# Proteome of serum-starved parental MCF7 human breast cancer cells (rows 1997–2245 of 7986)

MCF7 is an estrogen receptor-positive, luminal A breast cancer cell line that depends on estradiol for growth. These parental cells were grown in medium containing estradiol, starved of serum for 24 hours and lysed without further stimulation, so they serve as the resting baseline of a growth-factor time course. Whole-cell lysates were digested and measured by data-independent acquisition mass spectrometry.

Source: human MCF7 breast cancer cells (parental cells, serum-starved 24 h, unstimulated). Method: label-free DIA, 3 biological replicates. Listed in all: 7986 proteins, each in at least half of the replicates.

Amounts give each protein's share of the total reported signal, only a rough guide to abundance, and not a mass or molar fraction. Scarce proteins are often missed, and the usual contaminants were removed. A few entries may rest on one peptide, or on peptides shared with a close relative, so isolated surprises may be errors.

Protein transport protein Sec24D (SEC24D): 57 ppm; Mitochondrial intermembrane space import and assembly protein 40 (CHCHD4): 57 ppm; Importin subunit alpha-3 (KPNA4): 57 ppm; Rho-related GTP-binding protein RhoC (RHOC): 57 ppm; 26S proteasome non-ATPase regulatory subunit 10 (PSMD10): 57 ppm; ATP-dependent RNA helicase DDX50 (DDX50): 57 ppm; Epithelial splicing regulatory protein 2 (ESRP2): 57 ppm; Glycolipid transfer protein (GLTP): 57 ppm; Ferritin heavy chain (FTH1): 57 ppm; Calpastatin (CAST): 57 ppm; Intermembrane lipid transfer protein VPS13A (VPS13A): 57 ppm; Sorting nexin-17 (SNX17): 57 ppm; Sequestosome-1 (SQSTM1): 56 ppm; Diacylglycerol kinase eta (DGKH): 56 ppm.
COP9 signalosome complex subunit 7a (COPS7A): 56 ppm; Asparaginyl-tRNA synthetase (NARS2): 56 ppm; Actin-binding protein WASF2 (WASF2): 56 ppm; PRA1 family protein 2 (PRAF2): 56 ppm; Double-strand-break repair protein rad21 homolog (RAD21): 56 ppm; Prostaglandin reductase 2 (PTGR2): 56 ppm; von Willebrand factor A domain-containing protein 8 (VWA8): 56 ppm; COMM domain-containing protein 2 (COMMD2): 56 ppm; Small ribosomal subunit protein mS26 (MRPS26): 56 ppm; Endoplasmic reticulum transmembrane helix translocase (ATP13A1): 56 ppm; Secretory carrier-associated membrane protein 1 (SCAMP1): 56 ppm; m-AAA protease-interacting protein 1, mitochondrial (MAIP1): 56 ppm; Nuclear pore complex protein Nup155 (NUP155): 56 ppm; Protein Hikeshi (HIKESHI): 56 ppm.
Nuclear pore complex protein Nup88 (NUP88): 56 ppm; Methylthioribulose-1-phosphate dehydratase (APIP): 55 ppm; Nucleus accumbens-associated protein 1 (NACC1): 55 ppm; NADH dehydrogenase [ubiquinone] 1 alpha subcomplex subunit 11 (NDUFA11): 55 ppm; Armadillo repeat-containing protein 1 (ARMC1): 55 ppm; Small ribosomal subunit protein mS33 (MRPS33): 55 ppm; Dolichyl-diphosphooligosaccharide--protein glycosyltransferase subunit STT3B (STT3B): 55 ppm; Bis(5'-nucleosyl)-tetraphosphatase [asymmetrical] (NUDT2): 55 ppm; High affinity cationic amino acid transporter 1 (SLC7A1): 55 ppm; Guanine nucleotide-binding protein-like 3 (GNL3): 55 ppm; Dynamin-like GTPase OPA1, mitochondrial (OPA1): 55 ppm; Ubiquitin-conjugating enzyme E2 R2 (UBE2R2): 55 ppm; NudC domain-containing protein 3 (NUDCD3): 55 ppm; ATP-dependent RNA helicase SUPV3L1, mitochondrial (SUPV3L1): 55 ppm.
Histone deacetylase 2 (HDAC2): 55 ppm; Long-chain fatty acid transport protein 4 (SLC27A4): 55 ppm; Transcriptional activator protein Pur-alpha (PURA): 55 ppm; N-acetylgalactosaminyltransferase 7 (GALNT7): 55 ppm; Serine/threonine-protein phosphatase 4 regulatory subunit 3A (PPP4R3A): 55 ppm; Very-long-chain 3-oxoacyl-CoA reductase (HSD17B12): 55 ppm; LLGL scribble cell polarity complex component 2 (LLGL2): 55 ppm; Fructose-bisphosphate aldolase B (ALDOB): 55 ppm; Enhancer of mRNA-decapping protein 4 (EDC4): 55 ppm; Translocon-associated protein subunit delta (SSR4): 55 ppm; ADP-ribosylation factor-like protein 8A (ARL8A): 55 ppm; Lipid scramblase CLPTM1L (CLPTM1L): 55 ppm; TP53-binding protein 1 (TP53BP1): 55 ppm; ATP-dependent RNA helicase DHX30 (DHX30): 55 ppm.
Tyrosine-protein kinase Fer (FER): 55 ppm; Casein kinase II subunit alpha (CSNK2A1): 55 ppm; Ras GTPase-activating protein-binding protein 2 (G3BP2): 55 ppm; Large ribosomal subunit protein bL21m (MRPL21): 55 ppm; Nucleolar GTP-binding protein 2 (GNL2): 54 ppm; DNA repair protein RAD50 (RAD50): 54 ppm; Extended synaptotagmin-2 (ESYT2): 54 ppm; Rho-related GTP-binding protein RhoB (RHOB): 54 ppm; Microtubule-actin cross-linking factor 1, isoforms 1/2/3/4/5 (MACF1): 54 ppm; C-terminal-binding protein 2 (CTBP2): 54 ppm; Phosphoribosyl pyrophosphate synthase-associated protein 2 (PRPSAP2): 54 ppm; THO complex subunit 6 (THOC6): 54 ppm; Atlastin-2 (ATL2): 54 ppm; V-type proton ATPase subunit E 1 (ATP6V1E1): 54 ppm.
Conserved oligomeric Golgi complex subunit 2 (COG2): 54 ppm; Nucleoporin NUP35 (NUP35): 54 ppm; Peptidyl-prolyl cis-trans isomerase NIMA-interacting 1 (PIN1): 54 ppm; Pre-mRNA-splicing factor 38A (PRPF38A): 54 ppm; eEF1A lysine and N-terminal methyltransferase (METTL13): 54 ppm; Replication factor C subunit 3 (RFC3): 54 ppm; DNA ligase 3 (LIG3): 54 ppm; Negative elongation factor C/D (NELFCD): 54 ppm; Scavenger receptor class B member 1 (SCARB1): 54 ppm; HCLS1-binding protein 3 (HS1BP3): 53 ppm; E3 ubiquitin-protein ligase UBR4 (UBR4): 53 ppm; Dehydrogenase/reductase SDR family member 7 (DHRS7): 53 ppm; Large ribosomal subunit protein uL24m (MRPL24): 53 ppm; Ribosome biogenesis protein NSA2 homolog (NSA2): 53 ppm.
ATP-binding cassette sub-family F member 3 (ABCF3): 53 ppm; Mitochondrial import inner membrane translocase subunit Tim13 (TIMM13): 53 ppm; 1-phosphatidylinositol 4,5-bisphosphate phosphodiesterase gamma-1 (PLCG1): 53 ppm; Large ribosomal subunit protein bL28m (MRPL28): 53 ppm; Heat shock 70 kDa protein 1-like (HSPA1L): 53 ppm; RNA helicase aquarius (AQR): 53 ppm; Serine/threonine-protein phosphatase 2A 55 kDa regulatory subunit B alpha isoform (PPP2R2A): 53 ppm; Protein S100-A9 (S100A9): 53 ppm; Inositol polyphosphate 4-phosphatase type II (INPP4B): 53 ppm; MTOR-associated protein MEAK7 (MEAK7): 53 ppm; Leucyl-cystinyl aminopeptidase (LNPEP): 53 ppm; F-box only protein 28 (FBXO28): 53 ppm; RNA-binding protein FXR1 (FXR1): 53 ppm; Beta-galactosidase (GLB1): 53 ppm.
Isochorismatase domain-containing protein 2 (ISOC2): 53 ppm; DNA-directed RNA polymerases I, II, and III subunit RPABC5 (POLR2L): 53 ppm; Epidermal growth factor receptor substrate 15 (EPS15): 53 ppm; Dynactin subunit 1 (DCTN1): 53 ppm; SAFB-like transcription modulator (SLTM): 53 ppm; Alpha-N-acetylglucosaminidase (NAGLU): 53 ppm; Nuclear pore complex protein Nup214 (NUP214): 52 ppm; EKC/KEOPS complex subunit TP53RK (TP53RK): 52 ppm; Tumor-associated calcium signal transducer 2 (TACSTD2): 52 ppm; Ras-related protein Rab-13 (RAB13): 52 ppm; Nck-associated protein 1 (NCKAP1): 52 ppm; Secernin-1 (SCRN1): 52 ppm; Cadherin EGF LAG seven-pass G-type receptor 2 (CELSR2): 52 ppm; Methionine aminopeptidase 1 (METAP1): 52 ppm.
Deoxyribonuclease-2-alpha (DNASE2): 52 ppm; Dehydrogenase/reductase SDR family member 2, mitochondrial (DHRS2): 52 ppm; General transcription factor 3C polypeptide 3 (GTF3C3): 52 ppm; Cell growth-regulating nucleolar protein (LYAR): 52 ppm; Acyl-CoA synthetase short-chain family member 3, mitochondrial (ACSS3): 52 ppm; Replication termination factor 2 (RTF2): 52 ppm; NSFL1 cofactor p47 (NSFL1C): 52 ppm; Delta(24)-sterol reductase (DHCR24): 52 ppm; Negative elongation factor B (NELFB): 52 ppm; BRO1 domain-containing protein BROX (BROX): 52 ppm; Probable ATP-dependent RNA helicase DDX52 (DDX52): 52 ppm; Tumor susceptibility gene 101 protein (TSG101): 52 ppm; Ubiquitin carboxyl-terminal hydrolase 9X (USP9X): 52 ppm; Deaminated glutathione amidase (NIT1): 52 ppm.
Protein FAM204A (FAM204A): 52 ppm; Nucleolar protein 58 (NOP58): 51 ppm; Gigaxonin (GAN): 51 ppm; ATP-dependent DNA/RNA helicase DHX36 (DHX36): 51 ppm; Persulfide dioxygenase ETHE1, mitochondrial (ETHE1): 51 ppm; m7GpppX diphosphatase (DCPS): 51 ppm; Protein transport protein Sec61 subunit alpha isoform 1 (SEC61A1): 51 ppm; PDZ domain-containing protein GIPC1 (GIPC1): 51 ppm; Transmembrane protein 126A (TMEM126A): 51 ppm; Syntaxin-6 (STX6): 51 ppm; STAM-binding protein (STAMBP): 51 ppm; Negative elongation factor E (NELFE): 51 ppm; Tripeptidyl-peptidase 2 (TPP2): 51 ppm; E3 UFM1-protein ligase 1 (UFL1): 51 ppm.
Peroxisomal acyl-coenzyme A oxidase 1 (ACOX1): 51 ppm; Tripeptidyl-peptidase 1 (TPP1): 51 ppm; Queuine tRNA-ribosyltransferase accessory subunit 2 (QTRT2): 51 ppm; Adipose-secreted signaling protein (ADISSP): 51 ppm; General transcription factor 3C polypeptide 4 (GTF3C4): 51 ppm; Cullin-2 (CUL2): 51 ppm; Parafibromin (CDC73): 51 ppm; RNA-binding protein 47 (RBM47): 51 ppm; Protein arginine N-methyltransferase 3 (PRMT3): 51 ppm; Splicing factor 3B subunit 5 (SF3B5): 50 ppm; Aminoacylase-1 (ACY1): 50 ppm; Nuclear receptor coactivator 5 (NCOA5): 50 ppm; Choline transporter-like protein 2 (SLC44A2): 50 ppm; Ribosome biogenesis protein BMS1 homolog (BMS1): 50 ppm.
ER membrane protein complex subunit 4 (EMC4): 50 ppm; Charged multivesicular body protein 3 (CHMP3): 50 ppm; Golgi resident protein GCP60 (ACBD3): 50 ppm; Vacuolar protein sorting-associated protein 18 homolog (VPS18): 50 ppm; RNA-binding protein 15 (RBM15): 50 ppm; Mucin-1 (MUC1): 50 ppm; THO complex subunit 7 (THOC7): 50 ppm; Dynein light chain 2, cytoplasmic (DYNLL2): 50 ppm; Dolichyl-diphosphooligosaccharide--protein glycosyltransferase subunit DAD1 (DAD1): 50 ppm; Vitamin K epoxide reductase complex subunit 1-like protein 1 (VKORC1L1): 50 ppm; Peptidyl-prolyl cis-trans isomerase FKBP9 (FKBP9): 50 ppm; Signal recognition particle 9 kDa protein (SRP9): 50 ppm; Beta-enolase (ENO3): 50 ppm; Cap-specific mRNA (nucleoside-2'-O-)-methyltransferase 1 (CMTR1): 50 ppm.
Queuine tRNA-ribosyltransferase catalytic subunit 1 (QTRT1): 50 ppm; Anaphase-promoting complex subunit 7 (ANAPC7): 50 ppm; Mitochondrial ornithine transporter 1 (SLC25A15): 50 ppm; Adenylate kinase isoenzyme 6 (AK6): 50 ppm; FAD synthase (FLAD1): 50 ppm; Telomerase RNA component interacting RNase (TRIR): 50 ppm; Metaxin-2 (MTX2): 49 ppm; Golgi reassembly-stacking protein 2 (GORASP2): 49 ppm; 2',5'-phosphodiesterase 12 (PDE12): 49 ppm; Nuclear pore complex protein Nup160 (NUP160): 49 ppm; RNA polymerase-associated protein LEO1 (LEO1): 49 ppm; CDK5 regulatory subunit-associated protein 3 (CDK5RAP3): 49 ppm; Astrocytic phosphoprotein PEA-15 (PEA15): 49 ppm; Retinol dehydrogenase 14 (RDH14): 49 ppm.
NGFI-A-binding protein 2 (NAB2): 49 ppm; Protein MEMO1 (MEMO1): 49 ppm; Ribosomal protein uL30-like (RPL7L1): 49 ppm; DNA-directed RNA polymerases I, II, and III subunit RPABC4 (POLR2K): 49 ppm; Tyrosine--tRNA ligase, mitochondrial (YARS2): 49 ppm; Translocation protein SEC62 (SEC62): 49 ppm; Disks large homolog 1 (DLG1): 49 ppm; Cytosolic Fe-S cluster assembly factor NUBP1 (NUBP1): 49 ppm; Protein DDI1 homolog 2 (DDI2): 49 ppm; Metaxin-1 (MTX1): 49 ppm; Nuclear inhibitor of protein phosphatase 1 (PPP1R8): 49 ppm; Coronin-7 (CORO7): 49 ppm; ADP-ribosylhydrolase ARH1 (ADPRH): 49 ppm; Putative hydrolase DDAH2 (DDAH2): 49 ppm.
Acyl-coenzyme A thioesterase 9, mitochondrial (ACOT9): 49 ppm; Threonine synthase-like 1 (THNSL1): 49 ppm; H/ACA ribonucleoprotein complex subunit 2 (NHP2): 49 ppm; Methylcrotonoyl-CoA carboxylase subunit alpha, mitochondrial (MCCC1): 49 ppm; Endoribonuclease LACTB2 (LACTB2): 49 ppm; COX assembly mitochondrial protein 2 homolog (CMC2): 49 ppm; Large ribosomal subunit protein mL40 (MRPL40): 49 ppm; WASH complex subunit 5 (WASHC5): 49 ppm; Reactive oxygen species modulator 1 (ROMO1): 49 ppm; RNA-binding protein 10 (RBM10): 49 ppm; CD59 glycoprotein (CD59): 49 ppm; N-terminal Xaa-Pro-Lys N-methyltransferase 1 (NTMT1): 49 ppm; Nucleosome-remodeling factor subunit BPTF (BPTF): 49 ppm; Cilia- and flagella-associated protein 20 (CFAP20): 48 ppm.
Mitochondrial ribonuclease P catalytic subunit (PRORP): 48 ppm; Integrator complex assembly factor BRAT1 (BRAT1): 48 ppm; Trafficking protein particle complex subunit 4 (TRAPPC4): 48 ppm; Serine/threonine-protein phosphatase 2A 56 kDa regulatory subunit epsilon isoform (PPP2R5E): 48 ppm; MOB-like protein phocein (MOB4): 48 ppm; 2-5A-dependent ribonuclease (RNASEL): 48 ppm; Tubulin alpha chain-like 3 (TUBAL3): 48 ppm; RNA polymerase II-associated protein 3 (RPAP3): 48 ppm; Translocation protein SEC63 homolog (SEC63): 48 ppm; Erlin-1 (ERLIN1): 48 ppm; Symplekin (SYMPK): 48 ppm; Vacuolar protein-sorting-associated protein 36 (VPS36): 48 ppm; RNA-binding protein 26 (RBM26): 48 ppm; Ribosomal protein eS27-like (RPS27L): 48 ppm.
Leucine zipper transcription factor-like protein 1 (LZTFL1): 48 ppm; PDZ and LIM domain protein 5 (PDLIM5): 48 ppm; Serine/threonine-protein kinase 4 (STK4): 48 ppm; Serine/threonine-protein kinase MARK2 (MARK2): 48 ppm; GPI-anchor transamidase component GPAA1 (GPAA1): 48 ppm; Pumilio homolog 3 (PUM3): 48 ppm; Ataxin-7-like protein 3B (ATXN7L3B): 48 ppm; Rhotekin (RTKN): 48 ppm; DDB1- and CUL4-associated factor 1 (DCAF1): 48 ppm; Acid ceramidase (ASAH1): 48 ppm; Solute carrier family 2, facilitated glucose transporter member 1 (SLC2A1): 48 ppm; Scaffold protein ILK (ILK): 48 ppm; Programmed cell death protein 2-like (PDCD2L): 48 ppm; Sulfide:quinone oxidoreductase, mitochondrial (SQOR): 48 ppm.
NADH dehydrogenase [ubiquinone] 1 beta subcomplex subunit 5, mitochondrial (NDUFB5): 48 ppm; RRP15-like protein (RRP15): 48 ppm; General transcription factor IIF subunit 1 (GTF2F1): 48 ppm; Prostaglandin E synthase 2 (PTGES2): 48 ppm; Condensin complex subunit 3 (NCAPG): 48 ppm; Tapasin (TAPBP): 48 ppm; Septin-8 (SEPTIN8): 48 ppm; Thioredoxin-interacting protein (TXNIP): 48 ppm; Protein HGH1 homolog (HGH1): 48 ppm; Late secretory pathway protein AVL9 homolog (AVL9): 47 ppm; Carnitine O-palmitoyltransferase 2, mitochondrial (CPT2): 47 ppm.